## Pantothenate transporter FEN2 (FEN2) in Saccharomyces cerevisiae

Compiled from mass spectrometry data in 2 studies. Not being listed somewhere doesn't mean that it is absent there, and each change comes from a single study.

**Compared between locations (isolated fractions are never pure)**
- Elo3-isolated ER membranes vs whole cell lysate, in Saccharomyces cerevisiae cells expressing Elo3 bait grown in SCD complete medium: 19-fold higher (n=3)
- Rtn1-isolated ER membranes vs whole cell lysate, in Saccharomyces cerevisiae cells expressing Rtn1 bait grown in SCD complete medium: 16-fold higher (n=3)

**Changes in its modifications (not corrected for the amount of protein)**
- S17 and/or S20 phosphorylation (P25621): starvation vs exponential growth, in Saccharomyces cerevisiae BY4741 cells: quantified only in Exponential (n=2)